## pfk (ATP-dependent 6-phosphofructokinase), Gallus gallus

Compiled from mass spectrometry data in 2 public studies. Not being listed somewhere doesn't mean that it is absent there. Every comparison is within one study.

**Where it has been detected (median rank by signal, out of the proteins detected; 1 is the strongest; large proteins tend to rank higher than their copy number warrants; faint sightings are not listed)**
• breast muscle [no. 24 of 1300 (1 study)]
• chondrogenic micromass culture [no. 1800 of 5900 (1 study)]

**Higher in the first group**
• day 15 vs day 1 of chondrogenic culture, in chondrogenic micromass cultures from chicken embryonic limb bud chondroprogenitor cells: 2.3-fold (n=3)
• day 6 vs day 1 of chondrogenic culture, in chondrogenic micromass cultures from chicken embryonic limb bud chondroprogenitor cells: 2-fold (n=3)